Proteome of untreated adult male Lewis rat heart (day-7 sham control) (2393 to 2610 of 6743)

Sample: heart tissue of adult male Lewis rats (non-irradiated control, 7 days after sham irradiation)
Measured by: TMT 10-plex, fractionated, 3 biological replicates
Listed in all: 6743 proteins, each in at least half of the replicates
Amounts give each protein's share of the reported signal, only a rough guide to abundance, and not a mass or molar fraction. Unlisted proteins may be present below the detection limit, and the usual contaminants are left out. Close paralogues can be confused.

Gene,Protein name,Share (ppm)
LOC100909664,Centrosomal protein of 170 kDa-like,59
Stk24,Serine/threonine-protein kinase 24,59
Prpf4,PRP4 pre-mRNA processing factor 4 homolog (Yeast),59
Aox3,Aldehyde oxidase 3,59
Isyna1,Inositol-3-phosphate synthase 1,59
Gbf1,Golgi brefeldin A-resistant guanine nucleotide exchange factor 1,59
Acox3,Peroxisomal acyl-coenzyme A oxidase 3,59
Hsdl1,Inactive hydroxysteroid dehydrogenase-like protein 1,59
Slirp,"RCG20695, isoform CRA_b",59
Dnajb5,DnaJ heat shock protein family (Hsp40) member B5,59
Cpne1,Copine-1,59
Pex14,Peroxisomal membrane protein PEX14,59
Arhgef2,Rho guanine nucleotide exchange factor 2,59
Ifi47,Ifi47 protein,59
Steap3,Metalloreductase STEAP3,59
Dpp7,Dipeptidyl peptidase 2,59
Nhlrc1,E3 ubiquitin-protein ligase NHLRC1,59
Hnrnpll,Heterogeneous nuclear ribonucleoprotein L-like,59
Son,Son DNA-binding protein,59
Exoc2,Exocyst complex component 2,59
Timm8b,Mitochondrial import inner membrane translocase subunit Tim8 B,59
Tmed4,"Transmembrane emp24 protein transport domain containing 4 (Predicted), isoform CRA_b",59
Ears2,"Glutamyl-tRNA synthetase 2, mitochondrial",59
Dcun1d1,DCN1-like protein,59
Gbp1,Uncharacterized protein,58
Dbn1,Drebrin,58
Usp28,Ubiquitin carboxyl-terminal hydrolase 28,58
Gaa,Lysosomal alpha-glucosidase,58
Ergic1,Endoplasmic reticulum-golgi intermediate compartment 1,58
Clk2,Secretory carrier-associated membrane protein,58
Kng2,Kininogen 1,58
Preb,Prolactin regulatory element-binding protein,58
Glrx5,Glutaredoxin 5,58
Fkbp15,Peptidylprolyl isomerase,58
Mcts1,Malignant T-cell-amplified sequence 1,58
Mtus2,Microtubule-associated scaffold protein 2,58
Armc10,Armadillo repeat-containing protein 10,58
C8b,Complement component C8 beta chain,58
Gapvd1,GTPase-activating protein and VPS9 domains 1,58
Gnpda1,Glucosamine-6-phosphate isomerase,58
Snx18,Sorting nexin,58
Coro1a,Coronin-1A,58
Itgb1bp2,Integrin beta 1 binding protein 2 (Predicted),58
Agpat5,1-acylglycerol-3-phosphate O-acyltransferase 5,58
Loxl2,Lysyl oxidase homolog 2,58
Gfod1,Glucose-fructose oxidoreductase domain-containing 1,58
Sec13,Protein SEC13 homolog,58
Eefsec,Eefsec protein,58
Mrpl43,Mitochondrial ribosomal protein L43,58
Sipa1,GTPase-activating protein,58
Dctn4,Dynactin subunit 4,58
Iba57,"IBA57, iron-sulfur cluster assembly",57
Oma1,"Metalloendopeptidase OMA1, mitochondrial",57
Dhrs7,Dehydrogenase/reductase 7,57
Luc7l3,LUC7-like 3 pre-mRNA-splicing factor,57
Denr,Density-regulated protein,57
Nufip2,"NUFIP2, FMR1-interacting protein 2",57
Corin,Atrial natriuretic peptide-converting enzyme,57
Ccdc90b,"Coiled-coil domain-containing protein 90B, mitochondrial",57
Aars2,"Alanine--tRNA ligase, mitochondrial",57
G6pdx,Glucose-6-phosphate 1-dehydrogenase,57
Cstb,Cystatin-B,57
Tmem214,Transmembrane protein 214,57
Metap1,Methionine aminopeptidase,57
Epb42,Erythrocyte membrane protein band 4.2,57
LOC685067,Guanylate binding protein 7,57
Arid1a,AT-rich interaction domain 1A,57
Ubr2,UBR2 protein,57
Ppfia1,PTPRF-interacting protein alpha 1,57
Naxd,ATP-dependent (S)-NAD(P)H-hydrate dehydratase,57
Parp9,Parp9 protein,57
Tm9sf3,Transmembrane 9 superfamily member,57
Epn1,Epsin-1,57
Hax1,HCLS1-associated protein X-1,57
Fbl,rRNA 2'-O-methyltransferase fibrillarin,57
Drg2,Developmentally-regulated GTP-binding protein 2,57
Cyp27a1,"Sterol 26-hydroxylase, mitochondrial",57
Orm1,Alpha-1-acid glycoprotein,57
Purb,Transcriptional activator protein Pur-beta,57
Rmdn3,Regulator of microtubule dynamics protein 3,57
Pin1,Peptidyl-prolyl cis-trans isomerase,57
Nudt19,Acyl-coenzyme A diphosphatase NUDT19,57
Pir,Pirin,57
Tarsl2,Threonyl-tRNA synthetase-like 2,57
Ltbp1,Latent-transforming growth factor beta-binding protein 1,57
Iah1,"Hypertrophic agonist responsive protein B64, isoform CRA_b",56
Habp4,Intracellular hyaluronan-binding protein 4,56
Ptk2,Focal adhesion kinase 1,56
Car14,Carbonic anhydrase 14,56
Afap1l1,Actin filament-associated protein 1-like 1,56
B0BNC9,Quinone oxidoreductase-like protein 2,56
Agt,Angiotensinogen,56
Ykt6,Synaptobrevin homolog YKT6,56
Vps33a,Vacuolar protein sorting 33 homolog A (S. cerevisiae),56
Stag1,Stromal antigen 1,56
Supt5h,Transcription elongation factor SPT5,56
Agps,"Alkyldihydroxyacetonephosphate synthase, peroxisomal",56
Ranbp3,RAN-binding protein 3,56
Osgepl1,"tRNA N6-adenosine threonylcarbamoyltransferase, mitochondrial",56
Ppox,Protoporphyrinogen oxidase,56
Kpna6,Importin subunit alpha,56
Gosr1,Golgi SNAP receptor complex member 1,56
Rpl37a,Large ribosomal subunit protein eL43,56
Fn3krp,Fructosamine-3-kinase-related protein,56
Arhgap35,Rho GTPase-activating protein 35,56
Tm9sf2,Transmembrane 9 superfamily member 2,56
Cog4,Component of oligomeric golgi complex 4,56
Alcam,CD166 antigen,56
Clic5,Chloride intracellular channel protein 5,56
Rbm26,RNA-binding motif protein 26,56
Cd48,CD48 antigen,56
Wdr82,WD repeat domain 82,56
Isoc2b,Isochorismatase domain containing 2b,56
Stam,Signal transducing adaptor molecule,56
Neo1,Neogenin,56
Gimap8,GTPase IMAP family member 8,56
Zfp512,Zinc finger protein 512,56
Lrrc40,Leucine-rich repeat-containing 40,56
Mycbp2,"MYC-binding protein 2, E3 ubiquitin protein ligase",56
Oxr1,Oxidation resistance protein 1,56
Actbl2,"Actin, beta-like 2",56
Gsta1,Glutathione S-transferase,56
Map3k20,Mitogen-activated protein kinase kinase kinase 20,56
Mrpl55,Mitochondrial ribosomal protein L55,56
Kyat1,Kynurenine--oxoglutarate transaminase 1,56
Map6,Microtubule-associated protein 6,55
Smap2,Small ArfGAP2,55
P33monox,Putative monooxygenase p33MONOX,55
Arih1,RBR-type E3 ubiquitin transferase,55
Zfp638,Zinc finger protein 638,55
Pdcd5,Programmed cell death 5,55
Coro7,Coronin-7,55
Rcsd1,"RCSD domain containing 1 (Predicted), isoform CRA_a",55
Dbnl,Drebrin-like protein,55
Creld1,Protein disulfide isomerase Creld1,55
Ywhab,14-3-3 protein beta/alpha,55
Snx6,Sorting nexin,55
Pcid2,PCI domain-containing 2,55
Vps18,VPS18 CORVET/HOPS core subunit,55
Hebp1,Hebp1 protein,55
Fitm2,Fat storage-inducing transmembrane protein 2,55
Acot7,"Acyl-CoA thioesterase 7, isoform CRA_a",55
RGD1561590,"RCG23529, isoform CRA_a",55
Psmb6,Proteasome subunit beta type-6,55
Faf2,FAS-associated factor 2,55
Birc6,Baculoviral IAP repeat-containing 6,55
Sart1,U4/U6.U5 tri-snRNP-associated protein 1,55
Erlin1,ER lipid raft-associated 1,55
Hdac1,Histone deacetylase 1,55
Klhl22,Kelch-like protein 22,55
Ntn1,Netrin-1,54
Eif2ak2,"Interferon-induced, double-stranded RNA-activated protein kinase",54
Emc8,ER membrane protein complex subunit 8,54
Rnf31,Ring finger protein 31,54
Kpna1,Importin subunit alpha-5,54
Cox14,Cytochrome c oxidase assembly protein COX14,54
Magt1,Magnesium transporter protein 1,54
Fbxl20,F-box/LRR-repeat protein 20,54
Wdr45b,WD repeat domain 45B,54
Mapre1,Microtubule-associated protein RP/EB family member 1,54
Pfas,Phosphoribosylformylglycinamidine synthase,54
Mrps26,Small ribosomal subunit protein mS26,54
Aspscr1,"ASPSCR1, UBX domain-containing tether for SLC2A4",54
Dnajb2,DnaJ heat shock protein family (Hsp40) member B2,54
Akr1b8,"Aldo-keto reductase family 1, member B8",54
Psma2,Proteasome subunit alpha type-2,54
L3hypdh,Similar to RIKEN cDNA 2810055F11 (Predicted),54
Pkg,cGMP-dependent protein kinase,54
Usp2,Ubiquitin carboxyl-terminal hydrolase 2,54
Smu1,WD40 repeat-containing protein SMU1,54
Cryl1,Lambda-crystallin homolog,54
Tfg,TRK-fused gene protein,54
Usp13,Ubiquitin carboxyl-terminal hydrolase,54
Scpep1,Retinoid-inducible serine carboxypeptidase,54
Nqo2,Ribosyldihydronicotinamide dehydrogenase [quinone],54
Colgalt1,Collagen beta(1-O)galactosyltransferase 1,54
Atox1,Copper transport protein ATOX1,54
Bub3,BUB3 mitotic checkpoint protein,53
Ascc3,Activating signal cointegrator 1 complex subunit 3,53
Trappc9,Trafficking protein particle complex subunit 9,53
Tatdn1,TatD DNase domain-containing 1,53
Prrc1,Protein PRRC1,53
LOC100360057,60S ribosomal protein L22,53
Dmac2,Distal membrane-arm assembly complex protein 2,53
Dpp9,Dipeptidyl peptidase 9,53
Ppp1r2,Protein phosphatase inhibitor 2,53
Rasal2,RAS protein activator-like 2,53
Galnt2,Polypeptide N-acetylgalactosaminyltransferase,53
Ralgapb,Ral GTPase-activating protein subunit beta,53
Hdhd5,"Cat eye syndrome chromosome region, candidate 5 homolog (Human) (Predicted)",53
Glyr1,Cytokine-like nuclear factor N-PAC,53
Kif2a,Kinesin-like protein,53
Rad23b,UV excision repair protein RAD23 homolog B,53
Ythdc1,YTH domain-containing protein 1,53
C8a,Complement C8 alpha chain,53
Cobl,Protein cordon-bleu,53
Plxnb1,Plexin B1,53
Mindy2,MINDY lysine 48 deubiquitinase 2,53
Rap1b,Ras-related protein Rap-1b,53
Pofut2,Protein O-fucosyltransferase 2,53
Esam,Endothelial cell-selective adhesion molecule,53
Acp1,Low molecular weight phosphotyrosine protein phosphatase,53
Tgfb1i1,Transforming growth factor beta-1-induced transcript 1 protein,53
Srsf5,Serine/arginine-rich splicing factor 5,53
Aplp2,Amyloid-like protein 2,53
LOC652956,p55 protein,53
G4,Uncharacterized protein C6orf47 homolog,53
Samd9l,Sterile alpha motif domain containing 9 like,53
Mydgf,Myeloid-derived growth factor,53
Marcks,Myristoylated alanine-rich C-kinase substrate,53
Pml,Promyelocytic leukemia,52
Snx4,Sorting nexin 4,52
Lgals3,Galectin,52
Nefl,Neurofilament light polypeptide,52
Kank1,KN motif and ankyrin repeat domains 1,52
Cd9,Tetraspanin,52
Pars2,"Probable proline--tRNA ligase, mitochondrial",52
Rbms1,"RNA-binding motif, single-stranded-interacting protein 1",52